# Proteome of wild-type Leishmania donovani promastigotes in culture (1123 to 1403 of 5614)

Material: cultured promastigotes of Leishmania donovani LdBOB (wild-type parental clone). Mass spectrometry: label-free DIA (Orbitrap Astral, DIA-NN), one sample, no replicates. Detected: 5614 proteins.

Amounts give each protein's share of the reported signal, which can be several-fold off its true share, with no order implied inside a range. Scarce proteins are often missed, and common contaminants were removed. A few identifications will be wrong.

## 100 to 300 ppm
CGC20_0385 (Glutaredoxin family protein) [A0A3Q8IP85]; CGC20_0685 (SNF-7-like protein, conserved) [A0A3S7X8S3]; CGC20_0785 (3-dehydrosphinganine reductase) [A0A3Q8IHN8]; CGC20_0880 (Coatomer subunit zeta) [A0A3S7X8M6]; CGC20_0920 (3-methyl-2-oxobutanoate dehydrogenase (2-methylpropanoyl-transferring)) [A0A504XC67]; CGC20_11120 (Hypothetical_protein_conserved) [A0A504YC21]; CGC20_11490 (Hypothetical_protein_conserved) [A0A3S7WXZ3]; CGC20_11785 (Signal recognition particle 54 kDa protein) [A0A3S7WY67]; CGC20_12300 (Hypothetical_protein_conserved) [A0A3S7WYM0]; CGC20_1280 (Radial spokehead-like family protein) [A0A3S7WQ16]; CGC20_12825 (Acetyl-CoA dehydrogenase C-terminal like family protein) [A0A3Q8IIB9]; CGC20_1380 (Proteasome regulatory non-ATP-ase subunit, putative) [A0A3S7WQ17]; CGC20_14120 (Ankyrin repeats (3 copies) family protein) [A0A504X6V7]; CGC20_14170 (tRNA (guanine-N(7)-)-methyltransferase) [A0A504X6U9]; CGC20_14365 (Membrane- trafficking protein, putative) [A0A3Q8IN09]; CGC20_14700 (Regulatory subunit of type II PKA R-subunit family protein) [A0A3Q8IJR7]; CGC20_15030 (Hypothetical_protein_conserved) [A0A3S7X9K2]; CGC20_15170 (glycerol kinase) [A0A3Q8IFA1]; CGC20_15460 (Ribosome biogenesis protein NOP53) [A0A504XKN5]; CGC20_16240 (Hypothetical_protein_conserved) [A0A3S7WX92]; CGC20_18360 (Aldose 1-epimerase family protein) [A0A3S7WXI1]; CGC20_19240 (Kinetoplast-associated protein, putative) [A0A504XL21]; CGC20_19440 (Branchpoint-bridging protein) [A0A3Q8IJ64]; CGC20_20800 (Adenosine kinase) [A0A504WUD7]; CGC20_21270 (Hypothetical_protein_conserved) [A0A3S7X860]; CGC20_2145 (Hypothetical_protein_conserved) [A0A3Q8IE69]; CGC20_22030 (Hypothetical_protein_conserved) [A0A3S7WWV7]; CGC20_22500 (Hypothetical_protein_conserved) [A0A504XPA8]; CGC20_24075 (V-type proton ATPase subunit) [A0A3S7WP99]; CGC20_26580 (Protein transport protein Sec24C, putative) [A0A3S7WZ57].
CGC20_2670 (non-specific serine/threonine protein kinase) [A0A3Q8IFK8]; CGC20_26740 (2OG-Fe(II) oxygenase family protein) [A0A3Q8IBQ1]; CGC20_27035 (WD domain, G-beta repeat family protein) [A0A504WXR2]; CGC20_27675 (Uncharacterized protein) [A0A504X1A0]; CGC20_2795 (Hypothetical_protein_conserved) [A0A3S7X4X5]; CGC20_28005 (Aminomethyltransferase) [A0A3S7XBF6]; CGC20_28020 (MORN repeat family protein) [A0A3S7XBA2]; CGC20_29595 (Eukaryotic initiation factor 4E family protein) [A0A3S7XAF1]; CGC20_29650 (DNAJ domain protein, putative) [A0A3S7XAC9]; CGC20_29895 (Amidohydrolase family protein) [A0A3S7XA87]; CGC20_30050 (Replication Factor A 28 kDa subunit, putative) [A0A3Q8IDB6]; CGC20_30435 (Ubiquitin-fold modifier-conjugating enzyme 1) [A0A504XXA1]; CGC20_30670 (Cytoplasmic translation machinery associated protein, putative) [A0A3S5H6H9]; CGC20_31780 (RWD domain family protein) [A0A3Q8IA02]; CGC20_32835 (Emopamil binding family protein) [A0A3Q8IGA5]; CGC20_32875 (Hypothetical_protein_conserved) [A0A3S7X0K5]; CGC20_34775 (RNA recognition motif family protein) [A0A3Q8IG48]; CGC20_34880 (ER membrane protein complex subunit 6) [A0A3Q8IG59]; CGC20_3545 (Cytochrome b5-like Heme/Steroid binding domain containing protein, putative) [A0A3Q8ICI2]; CGC20_35465 (Glycosyl hydrolase-like protein) [A0A0R6XPC0]; CGC20_35470 (Glycosyl hydrolase-like protein) [A0A3Q8IHB3]; CGC20_35705 (Hypothetical_protein_conserved) [A0A3Q8I8U9]; CGC20_35930 (SRP40, C-terminal domain containing protein, putative) [A0A3S5H6F2]; CGC20_35935 (Probable cytosolic iron-sulfur protein assembly protein CIAO1 homolog) [A0A3S7WQZ2]; CGC20_35980 (MORN repeat family protein) [A0A504Y2D3]; CGC20_37125 (Voltage-dependent anion-selective channel, putative) [A0A3S5H502]; CGC20_37600 (Acyltransferase family protein) [A0A3Q8IE09]; CGC20_37700 (VID27 cytoplasmic family protein) [A0A3S7WUG9]; CGC20_38100 (ADP-ribosylation factor-like protein 1) [A0A3S7WU76]; CGC20_38205 (Hypothetical_protein_conserved) [A0A3S7WT76].
CGC20_38520 (Large ribosomal subunit protein bL21m) [A0A3S7WT24]; CGC20_38940 (Exosome complex exonuclease, putative) [A0A3Q8IBV3]; CGC20_38965 (Hypothetical_protein_conserved) [A0A3Q8IB96]; CGC20_39210 (Ras family protein) [A0A3S7WV84]; CGC20_39235 (Protein kinase A catalytic subunit) [A0A3Q8IB30]; CGC20_39350 (Ribosomal protein S8 family protein) [A0A3S7WUX4]; CGC20_39615 (NAD(P)-binding Rossmann-like domain family protein) [A0A3S5H724]; CGC20_5810 (alanine--glyoxylate transaminase) [A0A451EJL1]; CGC20_6250 (RNA binding protein, putative) [A0A3Q8II67]; CGC20_6420 (Hypothetical_protein_conserved) [A0A3S7X3W3]; CGC20_6625 (sphinganine-1-phosphate aldolase) [A0A3Q8IS31]; CGC20_6660 (C2H2 type zinc-finger (2 copies) family protein) [A0A3Q8IFW9]; CGC20_7085 (Brix domain family protein) [A0A3S7X394]; CGC20_7365 (Hypothetical_protein_conserved) [A0A3S7X327]; CGC21_0745 (Uncharacterized protein) [A0A3Q8I815]; CGC21_0975 (tRNA pseudouridine(55) synthase) [A0A3S5H6I6]; CGC21_10035 (Small ribosomal subunit protein mS29) [E9BAX7]; CGC21_10930 (Acetoin dehydrogenase e3 component-like protein) [A0A3Q8IF30]; CGC21_11110 (Uncharacterized protein) [E9BN05]; CGC21_11425 (inosine/xanthosine triphosphatase) [E9BMT9]; CGC21_11675 (Alpha/beta hydrolase family protein) [A0A3S7X4B8]; CGC21_11905 (C2 domain family protein) [E9BMK4]; CGC21_11925 (Tir chaperone protein (CesT) family protein) [E9BMK0]; CGC21_12920 (Memo-like family protein) [E9BTI1]; CGC21_13280 (CBF/Mak21 family protein) [E9BTQ5]; CGC21_13895 (Thioredoxin domain-containing protein) [E9BU33]; CGC21_14010 (Macro domain family protein) [E9BU54]; CGC21_14075 (Short chain dehydrogenase family protein) [A0A3S7XB64]; CGC21_14960 (Uncharacterized protein) [E9BUP4]; CGC21_1535 (GDP dissociation inhibitor family protein) [E9BCC7].
CGC21_15350 (Kinetoplast DNA-associated protein, putative) [A0A3Q8IPT9]; CGC21_15930 (DNAJ domain protein, putative) [E9BGR5]; CGC21_1630 (CRAL/TRIO domain family protein) [E9BCA5]; CGC21_16575 (WD domain, G-beta repeat family protein) [A0A3Q8IC13]; CGC21_16740 (Fatty acid desaturase family protein) [A0A3Q8IBJ0]; CGC21_17870 (AMP-binding enzyme family protein) [E9B7B3]; CGC21_17990 (Cyclophilin 12, putative) [A0A451EJ79]; CGC21_19195 (Signal recognition particle subunit SRP72) [E9BE74]; CGC21_19435 (RNA binding protein) [A0A3S7WVD2]; CGC21_19670 (Leucine-rich repeat family protein) [A0A3S7X552]; CGC21_1975 (Calcineurin-like phosphoesterase family protein) [A0A504XGW6]; CGC21_19860 (RNA helicase) [E9BNG4]; CGC21_20035 (ethanolamine-phosphate cytidylyltransferase) [A0A3S7X5B3]; CGC21_20170 (Elongation of fatty acids protein) [A0A3Q8IT78]; CGC21_20580 (1-acyl-sn-glycerol-3-phosphateacyltransferase-l ik eprotein, putative) [A0A3Q8IFY7]; CGC21_20610 (Enriched in surface-labeled proteome protein 16) [A0A3S7X5Q1]; CGC21_21205 (50S ribosome-binding GTPase/Miro-like protein/Ras family, putative) [A0A3Q8IH30]; CGC21_21290 (MYND-type domain-containing protein) [E9BPA9]; CGC21_21490 (Myosin XXI) [E9BPF2]; CGC21_21655 (Histone H2B) [A0A3S5H7I6]; CGC21_23210 (DUF1861 family protein) [A0A3S7WRE8]; CGC21_23240 (Uncharacterized protein) [A0A3S5H6H4]; CGC21_23370 (Nucleoside phosphorylase-like protein) [A0A3S5H6H0]; CGC21_23500 (Amino acid transporter, putative) [E9BAC1]; CGC21_24145 (Arginine N-methyltransferase, type III, putative) [A0A3S7WPK3]; CGC21_24935 (Uncharacterized protein) [A0A3Q8IAC4]; CGC21_25120 (Fucose kinase, putative) [E9BCP9]; CGC21_25540 (Uncharacterized protein) [E9BQJ5]; CGC21_2565 (GRAM domain containing protein, putative) [A0A3S5H589]; CGC21_26470 (C2 domain containing protein, putative) [A0A3Q8IEG3].
CGC21_26740 (3'-5' exonuclease family protein) [E9BRN2]; CGC21_26895 (glucose-6-phosphate 1-epimerase) [A0A3S5H7X6]; CGC21_27750 (RNA polymerase Rpb4 family protein) [A0A3S5H7K6]; CGC21_28315 (Ankyrin repeats (3 copies) family protein) [E9BKV5]; CGC21_30200 (KIF-binding protein) [A0A451EJR4]; CGC21_30230 (Quinone oxidoreductase, putative) [A0A451EJQ8]; CGC21_30885 (Retinoic acid induced 16-like family protein) [E9BJ38]; CGC21_31445 (Glycine cleavage system P protein) [E9BI16]; CGC21_31510 (Protein pelota homolog) [A0A3Q8IDP0]; CGC21_31515 (NAD-dependent protein deacetylase) [E9BI33]; CGC21_31530 (Eukaryotic initiation factor 4E family protein) [A0A3S7WZL5]; CGC21_32360 (Hypothetical_protein_conserved) [A0A3S7X040]; CGC21_32400 (GDP-mannose 4,6 dehydratase, putative) [E9BIN5]; CGC21_32635 (6-phosphogluconolactonase) [A0A3Q8IG46]; CGC21_32785 (DNA primase) [A0A3S7WWZ8]; CGC21_32850 (Translocon-associated protein (TRAP), alpha subunit family protein) [A0A3S7WWZ6]; CGC21_33685 (Squalene monooxygenase) [A0A3S7WSP8]; CGC21_3380 (Uncharacterized protein) [E9BDK9]; CGC21_35315 (Ubiquitin elongating factor core family protein) [E9BLK0]; CGC21_36160 (Uncharacterized protein) [A0A3Q8IFT4]; CGC21_36210 (DUF2817 domain-containing protein) [A0A3Q8II59]; CGC21_36230 (KRR1 small subunit processome component) [A0A3Q8IS78]; CGC21_36320 (Uncharacterized protein) [A0A3Q8IS88]; CGC21_36405 (CAS/CSE protein, C-terminus family protein) [A0A3S7X3V7]; CGC21_36500 (sterol 22-desaturase) [E9BMA4]; CGC21_37335 (Radial spoke head protein 9 homolog) [E9BPK1]; CGC21_37710 (L-dopachrome isomerase) [A0A3S7X6W1]; CGC21_37775 (HEAT repeat family protein) [A0A3S7X6Q1]; CGC21_37925 (Aminotransferase class I and II family protein) [E9BQ72]; CGC21_3855 (Hypothetical_protein_conserved) [A0A3S7WUB5].
CGC21_6135 (RNA helicase) [A0A3S7X8Z5]; CGC21_6205 (Thioredoxin family protein) [A0A3S7X8Z9]; CGC21_6740 (Fumarylacetoacetate (FAA) hydrolase family protein) [E9BSB9]; CGC21_9465 (Nucleolar GTP-binding protein 2) [E9B8D6]; CGC21_9575 (Sre-2/carboxylate carrier-like protein) [E9B8F8]; CGC21_9725 (SPFH domain / Band 7 family protein) [E9B8J4]; CGC21_9875 (Uncharacterized protein) [A0A3S7WRX1]; LDBPK_030150 (ATP-binding cassette protein subfamily F, member 1, putative) [A0A3S5H525]; LDBPK_030420 (60S acidic ribosomal protein P2, putative) [G0WK32]; LDBPK_030750 (Ubiquitin-like domain-containing protein) [E9B7U3]; LDBPK_041050 (Acyltransferase-like protein, copy 2) [E9B870]; LDBPK_041210 (tRNA nucleotidyltransferase, putative) [E9B886]; LDBPK_050180 (Dihydrolipoamide acetyltransferase component of pyruvate dehydrogenase complex) [E9B8A8]; LDBPK_050200 (Ferrous iron transport protein B/50S ribosome-binding GTPase, putative) [E9B8B0]; LDBPK_050740 (Vta1 like, putative) [A0A3S5H5J7]; LDBPK_050750 (tRNA 4-demethylwyosine synthase (AdoMet-dependent)) [E9B8G5]; LDBPK_050880 (Hypothetical_protein_conserved) [A0A3S5H5K7]; LDBPK_050890 (Cleavage/polyadenylation specificity factor A subunit N-terminal domain-containing protein) [E9B8H9]; LDBPK_051080 (Phosphatidylinositol_4-phosphate_5-kinase_putativ e/GeneDB:LmjF.05.1080) [E9B8J8]; LDBPK_060910 (Medium-chain specific acyl-CoA dehydrogenase, mitochondrial) [A0A3S5H5T1]; LDBPK_060990 (Cell cycle associated protein MOB1, putative) [A0A3S5H5T5]; LDBPK_070250 (Pitrilysin-like metalloprotease) [E9B921]; LDBPK_070700 (P-type Ca(2+) transporter) [E9B963]; LDBPK_080420 (Guanine nucleotide-binding protein subunit beta-like protein) [E9B9E7]; LDBPK_080430 (Uncharacterized protein) [E9B9E8]; LDBPK_080960 (Cathepsin L-like protease) [E9B9J8]; LDBPK_100330 (Protein transport protein SEC23) [E9BA81]; LDBPK_111350 (Large ribosomal subunit protein uL4m) [A0A3S5H6K0]; LDBPK_120105 (ornithine decarboxylase) [E9BB03]; LDBPK_130350 (C2 domain-containing protein) [E9BBB0].
LDBPK_130390 (RNA helicase, putative) [E9BBB4]; LDBPK_130530 (Importin N-terminal domain-containing protein) [E9BBC7]; LDBPK_130570 (Peptidase M24 domain-containing protein) [E9BBD1]; LDBPK_130620 (Ubiquitin-like protein) [E9BBD6]; LDBPK_140580 (WD domain, G-beta repeat, putative) [E9BBU3]; LDBPK_140970 (Glutathione synthetase) [E9BBX9]; LDBPK_150050 (NADH-cytochrome b5 reductase) [A0A3S5H6T5]; LDBPK_151090 (SKIP/SNW_domain_containing_protein_putative/Pfam: PF02731) [E9BCE7]; LDBPK_161420 (DNA-directed RNA polymerase) [E9BCZ4]; LDBPK_170400 (tRNA-dihydrouridine(47) synthase) [E9BD61]; LDBPK_170410 (Cytidine deaminase-like protein) [A0A3Q8IAT7]; LDBPK_170460 (Uncharacterized protein) [E9BD67]; LDBPK_180090 (Glucosidase II subunit alpha) [A0A3S5H722]; LDBPK_180550 (Hypothetical_protein_conserved) [E9BDN6]; LDBPK_180590 (RNA binding protein, putative) [E9BDP0]; LDBPK_180780 (DNA-directed RNA polymerase II/III subunit, putative) [A0A3Q8ID21]; LDBPK_181600 (Noc2p_family_putative/Pfam:PF03715) [E9BDZ1]; LDBPK_190210 (Polyprenyl synthase, putative) [E9BE17]; LDBPK_190290 (RNA binding protein, putative) [E9BE25]; LDBPK_190520 (IQ calmodulin-binding motif family protein) [E9BE47]; LDBPK_190650 (SURP motif domain-containing protein) [E9BE60]; LDBPK_191140 (RING-type domain-containing protein) [E9BEA6]; LDBPK_200750 (Uncharacterized protein) [E9BEM2]; LDBPK_200950 (PPIase cyclophilin-type domain-containing protein) [E9BEP2]; LDBPK_201400 (Ribosomal RNA-processing protein 42) [E9BET9]; LDBPK_211150 (YbaK/aminoacyl-tRNA synthetase-associated domain-containing protein) [E9BFA1]; LDBPK_211220 (Intraflagellar transport protein 172, putative) [E9BFA8]; LDBPK_221360 (Uncharacterized protein) [E9BG01]; LDBPK_221480 (poly(A)-specific ribonuclease) [A0A3Q8IBK8]; LDBPK_230020 (CCR4-NOT transcription complex subunit 11) [E9BG22].
LDBPK_230290 (ABC-thiol transporter) [E9BG49]; LDBPK_230530 (Association with the SNF1 complex (ASC) domain-containing protein) [E9BG73]; LDBPK_231910 (V-type proton ATPase subunit a) [A0A3Q8IB62]; LDBPK_240290 (E3 ubiquitin-protein ligase listerin) [E9BGP1]; LDBPK_240440 (Hypothetical predicted transmembrane protein) [E9BGQ6]; LDBPK_241550 (WD_domain_G-beta_repeat_putative/Pfam:PF00400) [E9BH18]; LDBPK_241640 (RRM domain-containing protein) [E9BH26]; LDBPK_250130 (Elongation factor, putative) [A0A3S5H7E0]; LDBPK_250170 (Cleavage and polyadenylation specificity factor subunit 2) [E9BHC1]; LDBPK_251140 (DNAj-like protein) [E9BHL8]; LDBPK_251360 (Serine/threonine-protein phosphatase) [A0A3S7WZ39]; LDBPK_251720 (Elongation factor P (EF-P) KOW-like domain containing protein, putative) [A0A3S7WZ68]; LDBPK_252540 (Aminopeptidase P1, putative) [E9BI08]; LDBPK_260110 (Peptidase S54 rhomboid domain-containing protein) [A0A3Q8IDK2]; LDBPK_261280 (Uncharacterized protein) [E9BIE0]; LDBPK_261940 (Uncharacterized protein) [E9BIK5]; LDBPK_262550 (DnaJ domain containing protein, putative) [E9BIR6]; LDBPK_270550 (Uncharacterized protein) [E9BIY8]; LDBPK_271360 (CCAAT-binding factor domain-containing protein) [E9BJ68]; LDBPK_271810 (Golgi apparatus membrane protein TVP23 homolog) [E9BJB1]; LDBPK_271900 (Putative rRNA methyltransferase) [E9BJC0]; LDBPK_272520 (Cysteine peptidase, Clan CA, family C2, putative) [E9BIY6]; LDBPK_282930 (Putative ACR, putative) [A0A3Q8IE54]; LDBPK_290030 (Ribosomal protein L3-like protein) [E9BKF0]; LDBPK_290770 (Peroxin-7) [E9BKM3]; LDBPK_291940 (Tob55, putative) [A0A3S5H7L5]; LDBPK_291950 (Dihydrolipoamide dehydrogenase, putative) [E9BKZ2]; LDBPK_292740 (SAM domain-containing protein) [E9BL71]; LDBPK_300450 (Ribosome recycling factor domain-containing protein) [E9BLD9]; LDBPK_300460 (Eukaryotic translation initiation factor 4e, putative) [E9BLE0].
LDBPK_300640 (Ribosome biogenesis regulatory protein) [A0A3Q8IEM7]; LDBPK_300990 (DUF4139 domain-containing protein) [E9BLJ2]; LDBPK_301160 (DREV methyltransferase, putative) [E9BLK9]; LDBPK_301550 (Phosphopantothenoylcysteine decarboxylase, putative) [A0A3Q8IBY6]; LDBPK_301610 (Transmembrane protein) [E9BLQ4]; LDBPK_301680 (CRAL-TRIO domain-containing protein) [E9BLR1]; LDBPK_310210 (WD repeat protein) [E9BME3]; LDBPK_311230 (ubiquitinyl hydrolase 1) [E9BMP7]; LDBPK_312130 (Uncharacterized protein) [E9BMY4]; LDBPK_312940 (Integral membrane protein) [E9BN64]; LDBPK_320150 (Utp14 family protein) [E9BNC0]; LDBPK_321120 (Dynein, putative) [E9BNL5]; LDBPK_321400 (Cleavage and polyadenylation specificity factor-like protein) [E9BNP3]; LDBPK_321420 (RNA guanylyltransferase, putative) [E9BNP5]; LDBPK_322310 (V-SNARE coiled-coil homology domain-containing protein) [E9BNY2]; LDBPK_330280 (RNA binding protein rggm, putative) [E9BPV7]; LDBPK_333250 (Holliday-junction resolvase-like of SPT6/SH2 domain containing protein) [E9BPR2]; LDBPK_340710 (Flagellar attachment zone protein 1 conserved domain-containing protein) [E9BQM5]; LDBPK_340920 (C3H1-type domain-containing protein) [E9BQP4]; LDBPK_341770 (Regulator of chromosome condensation (RCC1) repeat family protein) [E9BQX6]; LDBPK_342590 (Uncharacterized protein) [E9BR57]; LDBPK_343420 (Integral membrane protein) [E9BRE0]; LDBPK_350680 (U3 small nucleolar RNA-associated protein 20 C-terminal domain-containing protein) [E9BRU5]; LDBPK_350880 (Cytochrome c domain-containing protein) [E9BRW4]; LDBPK_351980 (U3 small nucleolar RNA-associated protein 6, putative) [E9BS71]; LDBPK_353520 ([acyl-carrier-protein] S-malonyltransferase) [E9BSM3]; LDBPK_353740 (Peroxisomal biogenesis factor 11 (PEX11) family protein) [E9BSP5]; LDBPK_354230 (Non-canonical E2 ubiquitin-conjugating enzyme C-terminal domain-containing protein) [A0A3S7X9T8]; LDBPK_360680 (Mitochondrial ATP synthase epsilon chain) [E9BTC7]; LDBPK_360840 (Calpain catalytic domain-containing protein) [E9BTE3].
LDBPK_361060 (Intraflagellar transport protein 122 homolog) [E9BTG6]; LDBPK_362210 (UDENN domain-containing protein) [E9BTT0]; LDBPK_362270 (Hypothetical_protein_conserved) [A0A3S7XB03]; LDBPK_362280 (COP-coated vesicle membrane protein erv25, putative) [A0A3S7XAW3]; LDBPK_364440 (Leucine Rich repeat family protein) [E9BUF2]; LDBPK_364680 (Uncharacterized protein) [E9BUH6]; LDBPK_366420 (RanBD1 domain-containing protein) [E9BUZ9]; LDBPK_366520 (Carboxypeptidase, putative) [E9BV09]; LDBPK_367200 (EVE domain containing protein, putative) [E9BV76]; mpi (mannose-6-phosphate isomerase) [A2CIH3]; Sec24 (Sec24) [E9BKG9].